# non-specific serine/threonine protein kinase (Mast4), Rattus norvegicus

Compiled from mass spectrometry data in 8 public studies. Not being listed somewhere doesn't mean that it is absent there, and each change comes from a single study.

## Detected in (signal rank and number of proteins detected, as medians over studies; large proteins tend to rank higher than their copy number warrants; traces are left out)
- INS-1E cells; #1500 of 10000 (1 study)
- heart; #2400 of 6500 (2 studies)
- right ventricle; #3400 of 5300 (1 study)
- left ventricle; #3500 of 5400 (1 study)
- neurointermediate lobe of pituitary; #4000 of 7000 (1 study)
- right atrium; #3700 of 5700 (1 study)
- left atrium; #3700 of 5600 (1 study)
- primitive heart tube; #4400 of 7100 (1 study)

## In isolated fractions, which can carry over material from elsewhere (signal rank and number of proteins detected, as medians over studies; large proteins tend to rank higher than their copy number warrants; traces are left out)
- INS-1E cells, cytoplasm; #1100 of 6800 (1 study)
- INS-1E cells, membranes; #2100 of 9300 (1 study)
- INS-1E cells, nucleus; #2400 of 9300 (1 study)

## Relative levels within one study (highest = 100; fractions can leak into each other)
- fractions of INS-1E cells: cytoplasm 100, whole 51, membranes 29, nucleus 29

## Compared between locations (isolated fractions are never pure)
- membrane fraction vs total lysate, in Rattus norvegicus INS-1E cells: 2-fold lower (n=3)
- nucleus vs total lysate, in Rattus norvegicus INS-1E cells: 1.9-fold lower (n=3)

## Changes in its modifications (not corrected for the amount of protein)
- S1089 phosphorylation (M0R3L1): DNP vs untreated, in differentiated rat L6 myotubes: 2.3-fold higher (n=4)
- S1089 phosphorylation (M0R3L1): aripiprazole vs untreated, in differentiated rat L6 myotubes: 2.2-fold higher (n=4)
- S1096 phosphorylation (M0R3L1): aripiprazole vs untreated, in differentiated rat L6 myotubes: 3.3-fold lower (n=4)
- S1098 phosphorylation (M0R3L1): aripiprazole vs untreated, in differentiated rat L6 myotubes: 3.3-fold lower (n=4)
- S1183 phosphorylation (M0R3L1): cyclosporine A (3 days) vs saline vehicle, in kidney of Wistar rats: 1.7-fold higher (n=4)
- S1183 phosphorylation (M0R3L1): thapsigargin vs untreated, in differentiated rat L6 myotubes: 2.1-fold lower (n=4)
- S1329 phosphorylation (M0R3L1): aripiprazole vs untreated, in differentiated rat L6 myotubes: 2.2-fold lower (n=4)